# Phospholipids of chow-fed mouse liver (floxed Fitm2 controls), negative-mode LC-MS

Livers from chow-fed mice with floxed Fitm2 alleles but no Cre were collected after a 2-hour fast and extracted by the Folch method. Reversed-phase LC-MS in negative ion mode was used, which covers glycerophospholipids, lysophospholipids and sphingomyelins. These animals are the controls for a hepatocyte-specific knockout of the ER acyl-CoA diphosphatase FIT2.

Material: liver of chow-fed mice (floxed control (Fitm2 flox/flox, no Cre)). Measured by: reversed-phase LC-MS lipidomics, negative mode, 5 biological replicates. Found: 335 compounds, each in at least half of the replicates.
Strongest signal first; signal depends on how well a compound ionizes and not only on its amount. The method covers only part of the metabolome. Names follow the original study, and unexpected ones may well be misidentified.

PC 16:0/18:2
PC 16:0/22:6
PC 18:0/18:2
PC 16:0/18:1
PC 16:0/20:4
PC 18:1/18:2
PC 18:0/20:4
PC 18:0/22:6
PE 18:1/18:2
PE 16:0/22:6
PC 18:2/18:2
PE 18:0/18:1
PE 18:0/20:4
PC 16:0/20:5
PC 18:0/20:3
PC 16:1_18:2
PC 18:0/18:1
PC 18:1/22:6
PC 16:0/16:0
PC 18:1/20:4
PC 18:2/22:6
PE 18:0/20:3
PE 18:0/22:6
LPC 16:0
PC 16:0/18:3
PC 18:0/20:5
PC 18:1/20:3
PC 15:0/18:2
PI 18:0_20:4
PE 18:0/18:2
PC 16:1_22:6
PC 16:0/16:1
PE 18:1/22:6
PC 18:3_18:2
PC 18:1/18:1
PE 16:0/20:4
PE 16:0/18:1
LPC 18:0
PC 16:1_16:1
PE 18:1/20:4
PE 18:1/18:1
PS 18:0_22:6
PC 17:0/18:2
PS 18:0_20:4
SM 18:1;O2/16:0
PC 18:0/22:5
PC 20:0/18:2
PC 18:0_16:0
PE 16:0/20:5
PC 17:0/20:4
PC 19:0_18:2
PC 17:1_16:0
PI 16:0_20:4
PE 18:0/18:0
PS 16:0_22:6
PC 17:0/18:1
SM 22:1;O2/20:2
SM 18:1;O2/24:3
PI 18:0_20:3
SM 22:1;O2/18:1
SM 20:0;O2/18:1
PE 16:1_22:6
LPC 18:1
PE 18:0/22:5
PC P-18:0_16:0
LPC 20:3
PC 20:0/22:6
PC 20:0/20:4
PC 20:4_22:6
PE P-16:0_20:4
PE 16:1_18:1
PE 16:1_20:4
PI 16:0_18:1
PE 18:0/16:0
PE 20:3_18:2
PI 18:0_18:2
PC 14:0/22:6
PE 18:2/18:2
PE 18:1/20:3
PC 20:1_22:6
LPC 18:2
PE 18:2/22:6
PI 18:1_20:4
SM 18:1;O2/24:1
PC 16:1_20:5
PI 16:0_18:2
SM 22:0;O2/18:2
PC 19:0_20:4
PE P-16:0_22:6
PE 16:0/20:1
PC 17:1/18:2
PE 16:1_18:2
LPC 18:3
PC 18:3_22:6
PC P-18:0_20:4
PE 18:2/20:4
PC 18:0/20:2
PC 20:1_20:3
PC 19:0_22:6
PE P-18:0_20:4
PE 17:0/20:4
PC P-18:2_18:1
PC 20:1_18:1
PE P-18:0_22:6
PC 17:1_20:4
PC 20:3_20:4
PE 20:0_20:4
PS 18:0_22:5
LPC 15:0
LPE 18:0
PC 18:2/20:4
PE 19:0_20:4
PC 18:4_18:0
PC 20:3_22:6
PI 18:0_18:0
PC 17:0/20:3
PC 18:4_18:1
PE 18:1/20:2
PI 18:1/18:2
PE 17:0/22:6
PI 18:0_22:6
PI 16:0_16:1
PE 18:1/22:5
LPC 22:6
PC 20:0/20:3
SM 17:1;O2/16:0
PE 20:1_22:6
PG 16:0_18:1
PC 22:1_18:2
PI 18:0_20:5
LPC 20:4
PC 22:0_18:2
PE 16:0/16:0 or PE 16:0/18:3
LPE 16:0
PG 22:6_22:6
PS 16:0_20:4
PE 18:3_18:2
PE P-18:1_22:6
PI 16:0_22:6
PC 18:3_20:5
PE 20:0_22:6
PC 15:0/22:4
PE 17:0/18:2
PC O-18:0_20:4
PE 18:0/22:4
PC 17:0/22:6
PI 18:1_18:1
LPC 20:0
PE P-18:2_18:2
PC 19:0_20:3
PE 19:0_18:2
PC 20:2_22:6
PE 16:0/16:1
PC 18:1/22:5
PC 22:6_22:6
PS 18:0_18:2
PE P-16:0_22:4
PE 18:0/20:1
PG 16:0_18:2
PE P-18:0_22:5
PE 20:0_18:2
PC 17:1_18:1
PC 17:0/20:5
LPE 18:1
PC 20:5_22:6
PE 20:1_18:1
LPC 17:0
PE 16:1_20:5
PE 15:0/22:6
PE 18:3_22:6
PE 17:1_22:6
PS 18:0_20:5
PI 18:0_22:5
PI 18:1_20:3
PS 18:0_18:1
PC 20:0/22:5
LPC 19:0
PC 15:0/20:5
PI 17:0_20:4
PE P-20:1_20:4
PC 19:0_18:1
PI 19:0_20:4
LPE 22:6
PE 18:0/20:2
PI 20:0_20:4
LPC 16:1
PE P-20:0_22:6
PE P-18:0_18:2
LPC 20:1
PI 16:0_20:5
PE P-16:0_18:2
PG 18:2_22:6
PG 18:1_22:6
PS 18:0_20:3
PS 18:1_22:6
LPE 20:4
PE P-20:1_18:2
PG 30:0_16:0
PE 17:1_20:4
PE P-20:0_20:4
PC 20:1_22:5
PA 16:0_18:1
PC 24:0_18:2
PE P-18:0_20:5
PC 18:0_13:0
PC P-18:2_16:0
PE 20:3_22:6
PE 20:3_20:3
PE P-18:1_18:2
PE 22:5_18:2
PG 18:0_18:2
PE O-20:0_22:6
PE P-18:0_22:4
PI 18:0_22:4
PE P-16:0_20:5
PS 19:0_22:6
PI 18:2_18:2
PE P-16:0_20:3
LPC O-16:0
PS 20:0_22:6
PE O-18:0_22:5
LPC 20:5
PS 16:0_20:5
PS 17:0_22:6
PE 14:0/22:6
LPC 20:2
PE 17:0/20:5
PE 20:2_22:6
PI 16:0_20:3
PS 18:0_22:4
PE 17:1_18:2
LPI 18:0
PC 19:1_18:1
PE 18:1/18:3
PG 18:1_18:2
PS 18:2_18:2
PI 18:1_22:6
LPE 18:2
LPI 20:4
PE 22:1_20:4
PE O-16:0_22:4
PE 19:0_22:6
PE 16:1_16:1
LPC 22:5
PC 17:0/22:5
PE P-18:0_18:1
PI 18:0_18:1
PG 18:1_18:1
PE P-18:0_20:3
PE P-18:2_20:4
PE P-16:0_18:1
PE 15:0/20:4
PE P-18:1_22:5
PI 18:2_20:4
LPC O-18:0
PE 20:0_22:5
PG 22:5_22:6
PE 20:1_22:5
PI 16:1_18:2
PG 30:1_16:0
PE 20:4_22:6
PS 16:0_18:2
PE O-16:0_22:5
LPC P-18:0
PE 22:6_22:6
PE 16:1_18:3
PE 19:1_20:4
PE O-16:0_22:6
PE 18:3_20:5
PE 20:5_22:6
PE P-20:0_18:2
PG 18:0_18:1
PE 22:0_20:4
PI 20:0_20:3
PE 14:0/20:4
LPC 22:4
PG 20:5_22:6
PG 18:2_18:2
LPC 22:1
LPS 18:0
PI 18:1_22:5
PI 16:0_18:3
PI 18:3_18:2
LPC 14:0
PG 20:4_22:6
PI 18:0/20:2
PS 20:4_22:6
PS 20:5_20:4
PI 19:0_20:3
PE 18:4_22:6
PI 19:1_20:4
PG 18:3_22:6
PE 17:0/20:3
LPE 16:1
PE 17:1_16:0
LPE 20:0
LPS 22:6
PS 16:0_20:3
PG 30:1_18:1
LPG 22:6
PI P-18:0_20:4
PG 18:1_20:4
PG 22:5_18:2
PI 17:0_18:2
PI 17:1_18:2
PG 16:0_20:4
PG 16:1_22:6
PE O-18:0_22:4
PE 19:0_20:3
PI 18:3_20:4
PE 15:0/18:2
LPI 16:0
PG 18:1_20:5
LPE 20:1
LPE 20:5
PI 17:0_20:5
PS 20:2_20:2
LPE 20:3
PE 19:0_22:5
LPE 17:0
PA 16:0_18:2
PG 20:5_18:2
PG 18:0_20:3
LPE O-20:0
LPE 22:5
LPI 18:1
LPE 19:0
LPS 20:4
PI 20:4_20:4
PG 20:3_22:6
PI 14:0_20:4
PI 16:1_20:5
LPI 20:3
PE 18:0_20:0
PG 22:4_22:6

Phosphatidylcholines dominate, led by species pairing palmitate or stearate with linoleate, arachidonate or DHA, followed by phosphatidylethanolamines, as is typical for hepatocyte membranes. Phosphatidylinositols, phosphatidylserines, sphingomyelins and lysophosphatidylcholines make up the lower ranks.